Polar metabolites in historical versus contemporary cocoon shells of the silkworm Bombyx mori (HILIC, positive mode)

Cocoon shells of domesticated silkworm races were compared: historical against contemporary specimens, obtained from museums and genetic resource centres in Europe. All shells were stored at room temperature and received no treatment. The shell is spun mainly from the silk proteins fibroin and sericin, so the small molecules it holds come from the larva's silk glands and may change during decades of storage.

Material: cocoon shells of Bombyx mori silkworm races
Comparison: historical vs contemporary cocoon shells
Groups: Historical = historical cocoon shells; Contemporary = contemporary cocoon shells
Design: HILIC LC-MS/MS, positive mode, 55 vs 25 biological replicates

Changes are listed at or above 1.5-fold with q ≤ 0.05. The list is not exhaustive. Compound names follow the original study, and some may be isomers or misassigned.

Of 67 compounds tested, none was higher and 1 lower in “Historical” than in “Contemporary”.

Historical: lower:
metabolite	factor
CAR 2:0	21×

Acetylcarnitine (CAR 2:0) is lower in the historical shells. As an ester it can hydrolyse slowly, so the difference may reflect decay over time rather than breeding. Sample age is also mixed up with race, place of origin and storage history, so the comparison cannot separate these.